TMEM177, Transmembrane protein 177, Bos taurus [E1BDP4]

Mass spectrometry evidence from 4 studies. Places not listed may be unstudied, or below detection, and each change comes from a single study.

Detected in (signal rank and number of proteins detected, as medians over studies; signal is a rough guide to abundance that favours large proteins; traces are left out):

  sperm	rank 1300 of 2500 (1 study)
  myoblasts	rank 1900 of 4800 (1 study)
  kidney	rank 2800 of 5200 (1 study)

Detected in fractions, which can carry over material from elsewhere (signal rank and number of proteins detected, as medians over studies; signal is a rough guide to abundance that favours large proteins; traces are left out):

  heart, mitochondria	rank 480 of 3500 (1 study)